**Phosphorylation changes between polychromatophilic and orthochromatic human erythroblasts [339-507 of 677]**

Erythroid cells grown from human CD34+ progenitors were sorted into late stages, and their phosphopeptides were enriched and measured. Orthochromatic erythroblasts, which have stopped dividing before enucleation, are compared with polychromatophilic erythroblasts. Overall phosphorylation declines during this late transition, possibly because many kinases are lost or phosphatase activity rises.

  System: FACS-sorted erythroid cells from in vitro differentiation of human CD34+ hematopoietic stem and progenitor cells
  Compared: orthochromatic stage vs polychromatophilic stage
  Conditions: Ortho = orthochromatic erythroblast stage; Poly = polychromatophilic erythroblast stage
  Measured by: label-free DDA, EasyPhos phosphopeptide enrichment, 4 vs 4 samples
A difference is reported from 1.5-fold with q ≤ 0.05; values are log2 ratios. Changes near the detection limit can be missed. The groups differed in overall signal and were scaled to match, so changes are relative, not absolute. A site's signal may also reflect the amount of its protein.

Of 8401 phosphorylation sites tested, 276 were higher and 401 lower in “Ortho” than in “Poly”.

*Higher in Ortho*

| Gene | Residue | Accession | Protein name | Log2 fold change | Consistent replicates |
| --- | --- | --- | --- | --- | --- |
| MARF1 | S1093 | Q9Y4F3 | Meiosis regulator and mRNA stability factor 1 | +1.4 | 4/4 |
| C2CD2L | S619 | O14523 | Phospholipid transfer protein C2CD2L | +1.4 | 4/4 |
| EPS15 | S324 | P42566 | Epidermal growth factor receptor substrate 15 | +1.4 | 4/4 |
| FRMD4A | S800 | Q9P2Q2 | FERM domain-containing protein 4A | +1.4 | 4/4 |
| RBL2 | T986 | Q08999 | Retinoblastoma-like protein 2 | +1.4 | 4/4 |
| MAP4K5 | S335 | Q9Y4K4 | Mitogen-activated protein kinase kinase kinase kinase 5 | +1.3 | 4/4 |
| BLVRB | S82 | P30043 | Flavin reductase (NADPH) | +1.3 | 4/4 |
| USP20 | S132 | Q9Y2K6 | Ubiquitin carboxyl-terminal hydrolase 20 | +1.3 | 4/4 |
| MARK3 | S540 | P27448 | MAP/microtubule affinity-regulating kinase 3 | +1.3 | 4/4 |
| C2CD2L | S623 | O14523 | Phospholipid transfer protein C2CD2L | +1.3 | 4/4 |
| RB1CC1 | S261 | Q8TDY2 | RB1-inducible coiled-coil protein 1 | +1.3 | 4/4 |
| GAPVD1 | S902 | Q14C86 | GTPase-activating protein and VPS9 domain-containing protein 1 | +1.3 | 3/3 |
| EPB42 | T230 | P16452 | Protein 4.2 | +1.3 | 4/4 |
| BMP2K | S949 | Q9NSY1 | BMP-2-inducible protein kinase | +1.3 | 4/4 |
| JMJD1C | S317 | Q15652 | Probable JmjC domain-containing histone demethylation protein 2C | +1.3 | 3/3 |
| ZNF185 | S453 | O15231 | Zinc finger protein 185 | +1.3 | 3/3 |
| ANK1 | S856 | P16157 | Ankyrin-1 | +1.3 | 4/4 |
| EPB41L3 | S94 | Q9Y2J2 | Band 4.1-like protein 3 | +1.3 | 4/4 |
| ARHGEF12 | S637 | Q9NZN5 | Rho guanine nucleotide exchange factor 12 | +1.3 | 4/4 |
| PGRMC2 | S90 | O15173 | Membrane-associated progesterone receptor component 2 | +1.3 | 3/3 |
| VAMP7 | S168 | P51809 | Vesicle-associated membrane protein 7 | +1.3 | 4/4 |
| ZC3H11A | S108 | O75152 | Zinc finger CCCH domain-containing protein 11A | +1.3 | 4/4 |
| RAD23B | T155 | P54727 | UV excision repair protein RAD23 homolog B | +1.3 | 4/4 |
| HP1BP3 | T85 | Q5SSJ5 | Heterochromatin protein 1-binding protein 3 | +1.3 | 3/3 |
| ACIN1 | S365 | Q9UKV3 | Apoptotic chromatin condensation inducer in the nucleus | +1.3 | 3/3 |
| RPIA | S106 | P49247 | Ribose-5-phosphate isomerase | +1.2 | 4/4 |
| TMPO | T74 | P42166 | Lamina-associated polypeptide 2, isoform alpha | +1.2 | 4/4 |
| TTLL12 | T20 | Q14166 | Tubulin--tyrosine ligase-like protein 12 | +1.2 | 4/4 |
| LAMTOR1 | S56 | Q6IAA8 | Ragulator complex protein LAMTOR1 | +1.2 | 4/4 |
| PAGR1 | S143 | Q9BTK6 | PAXIP1-associated glutamate-rich protein 1 | +1.2 | 3/3 |
| DENND4A | S1035 | Q7Z401 | C-myc promoter-binding protein | +1.2 | 4/4 |
| MARCHF8 | S253 | Q5T0T0 | E3 ubiquitin-protein ligase MARCHF8 | +1.2 | 4/4 |
| RNF213 | S1258 | Q63HN8 | E3 ubiquitin-protein ligase RNF213 | +1.2 | 4/4 |
| SCFD1 | S303 | Q8WVM8 | Sec1 family domain-containing protein 1 | +1.2 | 4/4 |
| RFX5 | S185 | P48382 | DNA-binding protein RFX5 | +1.2 | 4/4 |
| MARCHF3 | S237 | Q86UD3 | E3 ubiquitin-protein ligase MARCHF3 | +1.2 | 4/4 |
| PSMF1 | S153 | Q92530 | Proteasome inhibitor PI31 subunit | +1.2 | 3/3 |
| CDKN1B | S175 | P46527 | Cyclin-dependent kinase inhibitor 1B | +1.2 | 4/4 |
| DNAJC6 | S566 | O75061 | Auxilin | +1.2 | 3/3 |
| SH3BP5L | S30 | Q7L8J4 | SH3 domain-binding protein 5-like | +1.2 | 4/4 |
| EIF2S2 | S105 | P20042 | Eukaryotic translation initiation factor 2 subunit 2 | +1.2 | 4/4 |
| SCML2 | S583 | Q9UQR0 | Sex comb on midleg-like protein 2 | +1.2 | 4/4 |
| NCOA2 | S699 | Q15596 | Nuclear receptor coactivator 2 | +1.2 | 4/4 |
| YIPF6 | S7 | Q96EC8 | Protein YIPF6 | +1.2 | 3/3 |
| KIF13B | S1381 | Q9NQT8 | Kinesin-like protein KIF13B | +1.2 | 4/4 |
| TOP1 | S112 | P11387 | DNA topoisomerase 1 | +1.2 | 3/3 |
| NEK9 | S827 | Q8TD19 | Serine/threonine-protein kinase Nek9 | +1.1 | 4/4 |
| RCC1 | S11 | P18754 | Regulator of chromosome condensation | +1.1 | 4/4 |
| SPTB | S1301 | P11277 | Spectrin beta chain, erythrocytic | +1.1 | 4/4 |
| USP9X | S1600 | Q93008 | Ubiquitin carboxyl-terminal hydrolase 9X | +1.1 | 4/4 |
| PABPN1 | S95 | Q86U42 | Polyadenylate-binding protein 2 | +1.1 | 4/4 |
| HYLS1 | S179 | Q96M11 | Centriolar and ciliogenesis-associated protein HYLS1 | +1.1 | 3/3 |
| DNAJC6 | S570 | O75061 | Auxilin | +1.1 | 3/3 |
| ADD2 | S60 | P35612 | Beta-adducin | +1.1 | 4/4 |
| SUGP2 | S277 | Q8IX01 | SURP and G-patch domain-containing protein 2 | +1.1 | 3/3 |
| CDKN1B | S178 | P46527 | Cyclin-dependent kinase inhibitor 1B | +1.1 | 4/4 |
| H3-3A/H3C1/H3-5/… | S58 | P84243 | Histone H3.3 | +1.1 | 4/4 |
| USP24 | S2604 | Q9UPU5 | Ubiquitin carboxyl-terminal hydrolase 24 | +1.1 | 4/4 |
| VPS50 | S15 | Q96JG6 | Syndetin | +1.1 | 4/4 |
| ARID3A | S81 | Q99856 | AT-rich interactive domain-containing protein 3A | +1.1 | 4/4 |
| METTL3 | S43 | Q86U44 | N(6)-adenosine-methyltransferase catalytic subunit METTL3 | +1.1 | 4/4 |
| SZRD1 | S107 | Q7Z422 | SUZ RNA-binding domain-containing | +1.1 | 4/4 |
| FAM53C | S232 | Q9NYF3 | Protein FAM53C | +1.1 | 4/4 |
| WAC | T457 | Q9BTA9 | WW domain-containing adapter protein with coiled-coil | +1.1 | 4/4 |
| RPS3 | T221 | P23396 | Small ribosomal subunit protein uS3 | +1.1 | 4/4 |
| FAM53C | S234 | Q9NYF3 | Protein FAM53C | +1.1 | 4/4 |
| ZNRF2 | S145 and/or S151 | Q8NHG8 | E3 ubiquitin-protein ligase ZNRF2 | +1.1 | 4/4 |
| EIF2S2 | T111 | P20042 | Eukaryotic translation initiation factor 2 subunit 2 | +1.1 | 4/4 |
| MARK3 | S543 | P27448 | MAP/microtubule affinity-regulating kinase 3 | +1.1 | 4/4 |
| NUP50 | S221 | Q9UKX7 | Nuclear pore complex protein Nup50 | +1.0 | 4/4 |
| MARCHF3 | S233 | Q86UD3 | E3 ubiquitin-protein ligase MARCHF3 | +1.0 | 4/4 |
| KHNYN | S10 | O15037 | Protein KHNYN | +1.0 | 4/4 |
| LARP1 | T526 | Q6PKG0 | La-related protein 1 | +1.0 | 3/3 |
| ATP7A | S1432 and/or S1435 | Q04656 | Copper-transporting ATPase 1 | +1.0 | 4/4 |
| RAD23B | S160 | P54727 | UV excision repair protein RAD23 homolog B | +1.0 | 4/4 |
| BCL2L13 | S444 | Q9BXK5 | Bcl-2-like protein 13 | +1.0 | 4/4 |
| XRN2 | S473 | Q9H0D6 | 5'-3' exoribonuclease 2 | +1.0 | 4/4 |
| SPTA1 | S992 | P02549 | Spectrin alpha chain, erythrocytic 1 | +1.0 | 4/4 |
| TALDO1 | S237 | P37837 | Transaldolase | +1.0 | 4/4 |
| TRIP12 | S312 | Q14669 | E3 ubiquitin-protein ligase TRIP12 | +1.0 | 4/4 |
| POC5 | S105 | Q8NA72 | Centrosomal protein POC5 | +1.0 | 3/3 |
| VAPB | S160 | O95292 | Vesicle-associated membrane protein-associated protein B/C | +1.0 | 4/4 |
| TRIM10 | S273 | Q9UDY6 | Tripartite motif-containing protein 10 | +1.0 | 4/4 |
| SUGP1 | S409 | Q8IWZ8 | SURP and G-patch domain-containing protein 1 | +0.9 | 4/4 |

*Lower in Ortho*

| Gene name | Residue | Protein id | Name | Log2 fold change | Consistent replicates |
| --- | --- | --- | --- | --- | --- |
| LIG1 | T195 | P18858 | DNA ligase 1 | -2.0 | 4/4 |
| MAP4 | T571 | P27816 | Microtubule-associated protein 4 | -2.0 | 2/2 |
| INCENP | S214 | Q9NQS7 | Inner centromere protein | -2.0 | 4/4 |
| HEMGN | S113 | Q9BXL5 | Hemogen | -2.0 | 3/3 |
| PIMREG | S131 | Q9BSJ6 | Protein PIMREG | -2.0 | 2/2 |
| DLGAP5 | S757 | Q15398 | Disks large-associated protein 5 | -2.0 | 3/3 |
| SMARCC1 | T398 | Q92922 | SWI/SNF complex subunit SMARCC1 | -1.9 | 2/2 |
| ITGB1 | S785 | P05556 | Integrin beta-1 | -1.9 | 4/4 |
| GTSE1 | S594 | Q9NYZ3 | G2 and S phase-expressed protein 1 | -1.9 | 3/3 |
| NOP58 | S502 | Q9Y2X3 | Nucleolar protein 58 | -1.9 | 4/4 |
| TFDP1 | S23 | Q14186 | Transcription factor Dp-1 | -1.9 | 4/4 |
| SMARCA5 | T113 | O60264 | SWI/SNF-related matrix-associated actin-dependent regulator of chromatin subfamily A member 5 | -1.9 | 3/3 |
| TCOF1 | T1358 | Q13428 | Treacle protein | -1.9 | 3/3 |
| APC | S2535 | P25054 | Adenomatous polyposis coli protein | -1.9 | 3/3 |
| STMN1 | S63 | P16949 | Stathmin | -1.9 | 4/4 |
| CENPT | S47 | Q96BT3 | Centromere protein T | -1.9 | 2/2 |
| H1-4 | T18 | P10412 | Histone H1.4 | -1.9 | 4/4 |
| TLN1 | S425 | Q9Y490 | Talin-1 | -1.9 | 4/4 |
| INCENP | S312 | Q9NQS7 | Inner centromere protein | -1.9 | 4/4 |
| INCENP | T213 | Q9NQS7 | Inner centromere protein | -1.9 | 3/3 |
| MED1 | T1215 | Q15648 | Mediator of RNA polymerase II transcription subunit 1 | -1.9 | 3/3 |
| MKI67 | T2085 | P46013 | Proliferation marker protein Ki-67 | -1.9 | 4/4 |
| ESPL1 | S1508 | Q14674 | Separin | -1.9 | 2/2 |
| UBAP2L | S439 | Q14157 | Ubiquitin-associated protein 2-like | -1.9 | 2/2 |
| RFX7 | S1125 | Q2KHR2 | DNA-binding protein RFX7 | -1.9 | 3/3 |
| TPR | S1185 | P12270 | Nucleoprotein TPR | -1.9 | 3/3 |
| MKI67 | S579 | P46013 | Proliferation marker protein Ki-67 | -1.8 | 3/3 |
| MED1 | S1207 | Q15648 | Mediator of RNA polymerase II transcription subunit 1 | -1.8 | 2/2 |
| RIPOR1 | S330 | Q6ZS17 | Rho family-interacting cell polarization regulator 1 | -1.8 | 4/4 |
| YEATS2 | S447 | Q9ULM3 | YEATS domain-containing protein 2 | -1.8 | 3/3 |
| NPAT | S207 | Q14207 | Protein NPAT | -1.8 | 2/2 |
| CENPC | T734 | Q03188 | Centromere protein C | -1.8 | 2/2 |
| USP36 | S742 | Q9P275 | Ubiquitin carboxyl-terminal hydrolase 36 | -1.8 | 4/4 |
| BABAM1 | S66 | Q9NWV8 | BRISC and BRCA1-A complex member 1 | -1.8 | 2/2 |
| PBRM1 | S1119 | Q86U86 | Protein polybromo-1 | -1.8 | 2/2 |
| CIT | S440 | O14578 | Citron Rho-interacting kinase | -1.8 | 4/4 |
| MGA | S607 | Q8IWI9 | MAX gene-associated protein | -1.8 | 3/3 |
| CENPF | S3083 | P49454 | Centromere protein F | -1.8 | 3/3 |
| CTNNA1/CTNNA2 | S652 | P35221 | Catenin alpha-1 | -1.8 | 2/2 |
| RIF1 | S1552 | Q5UIP0 | Telomere-associated protein RIF1 | -1.8 | 3/3 |
| KIF11 | T926 | P52732 | Kinesin-like protein KIF11 | -1.8 | 4/4 |
| RAD18 | S158 | Q9NS91 | E3 ubiquitin-protein ligase RAD18 | -1.8 | 2/2 |
| RAB11FIP1 | S339 | Q6WKZ4 | Rab11 family-interacting protein 1 | -1.8 | 2/2 |
| MICALL1 | S484 and/or S486 | Q8N3F8 | MICAL-like protein 1 | -1.8 | 2/2 |
| NCL | S67 | P19338 | Nucleolin | -1.8 | 4/4 |
| BRCA1 | S1524 | P38398 | Breast cancer type 1 susceptibility protein | -1.8 | 4/4 |
| PHF6 | S145 | Q8IWS0 | PHD finger protein 6 | -1.8 | 4/4 |
| ZNF609 | S578 | O15014 | Zinc finger protein 609 | -1.8 | 4/4 |
| H1-3 | T18 | P16402 | Histone H1.3 | -1.8 | 4/4 |
| INCENP | S306 | Q9NQS7 | Inner centromere protein | -1.8 | 4/4 |
| KNL1 | S1076 | Q8NG31 | Outer kinetochore KNL1 complex subunit KNL1 | -1.8 | 3/3 |
| H1-4 | S2 | P10412 | Histone H1.4 | -1.7 | 4/4 |
| TPX2 | S738 | Q9ULW0 | Targeting protein for Xklp2 | -1.7 | 4/4 |
| HJURP | S473 | Q8NCD3 | Holliday junction recognition protein | -1.7 | 3/3 |
| ZNF609 | S576 | O15014 | Zinc finger protein 609 | -1.7 | 4/4 |
| MAP4K4 | S805 | O95819 | Mitogen-activated protein kinase kinase kinase kinase 4 | -1.7 | 3/3 |
| NOP2 | S786 | P46087 | 28S rRNA (cytosine(4447)-C(5))-methyltransferase | -1.7 | 3/3 |
| MKI67 | T1963 | P46013 | Proliferation marker protein Ki-67 | -1.7 | 3/3 |
| USP1 | S475 | O94782 | Ubiquitin carboxyl-terminal hydrolase 1 | -1.7 | 4/4 |
| PDCD4 | S94 | Q53EL6 | Programmed cell death protein 4 | -1.7 | 4/4 |
| APC | S2533 | P25054 | Adenomatous polyposis coli protein | -1.7 | 3/3 |
| LMNA | T19 | P02545 | Prelamin-A/C | -1.7 | 3/3 |
| TNKS1BP1 | S429 | Q9C0C2 | 182 kDa tankyrase-1-binding protein | -1.7 | 4/4 |
| TCOF1 | S156 | Q13428 | Treacle protein | -1.7 | 3/3 |
| PEX19 | S147 | P40855 | Peroxisomal biogenesis factor 19 | -1.7 | 2/2 |
| TEX2 | S790 | Q8IWB9 | Testis-expressed protein 2 | -1.7 | 4/4 |
| BARD1 | S330 | Q99728 | BRCA1-associated RING domain protein 1 | -1.7 | 2/2 |
| LYL1 | S260 | P12980 | Protein lyl-1 | -1.7 | 4/4 |
| CHAMP1 | S507 | Q96JM3 | Chromosome alignment-maintaining phosphoprotein 1 | -1.7 | 2/2 |
| TPX2 | S486 | Q9ULW0 | Targeting protein for Xklp2 | -1.7 | 4/4 |
| RANBP2/RGPD3/RGPD1/… | S1993 | P49792 | E3 SUMO-protein ligase RanBP2 | -1.7 | 3/3 |
| NUFIP2 | T87 | Q7Z417 | FMR1-interacting protein NUFIP2 | -1.7 | 2/2 |
| INPP5D | T1133 and/or T1136 | Q92835 | Phosphatidylinositol 3,4,5-trisphosphate 5-phosphatase 1 | -1.6 | 2/2 |
| RRP1B | S736 | Q14684 | Ribosomal RNA processing protein 1 homolog B | -1.6 | 3/3 |
| OFD1 | S663 | O75665 | Centriole and centriolar satellite protein OFD1 | -1.6 | 4/4 |
| MKI67 | T1801 | P46013 | Proliferation marker protein Ki-67 | -1.6 | 4/4 |
| NBN | S432 | O60934 | Nibrin | -1.6 | 4/4 |
| RGCC | T111 | Q9H4X1 | Regulator of cell cycle RGCC | -1.6 | 3/3 |
| TMPO | S306 | P42167 | Lamina-associated polypeptide 2, isoforms beta/gamma | -1.6 | 2/2 |
| RPP38 | S235 | P78345 | Ribonuclease P protein subunit p38 | -1.6 | 4/4 |
| CCP110 | S551 | O43303 | Centriolar coiled-coil protein of 110 kDa | -1.6 | 2/2 |
| CENPF | S3079 | P49454 | Centromere protein F | -1.6 | 4/4 |
| LIG1 | S66 | P18858 | DNA ligase 1 | -1.6 | 4/4 |
| CTNND1 | S899 | O60716 | Catenin delta-1 | -1.6 | 4/4 |
| TOP2A | S1392 | P11388 | DNA topoisomerase 2-alpha | -1.6 | 4/4 |